OsJ_27935 – Calcium-transporting ATPase in Oryza sativa

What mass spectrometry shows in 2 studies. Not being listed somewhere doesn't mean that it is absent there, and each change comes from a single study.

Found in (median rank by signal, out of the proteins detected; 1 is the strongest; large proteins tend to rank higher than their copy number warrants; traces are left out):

- seed; rank 3200 of 6000 (1 study)
- leaf; rank 4200 of 7800 (1 study)

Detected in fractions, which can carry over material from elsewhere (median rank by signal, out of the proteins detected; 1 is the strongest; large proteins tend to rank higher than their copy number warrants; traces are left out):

- etiolated seedling, plasma membrane; rank 200 of 1500 (1 study)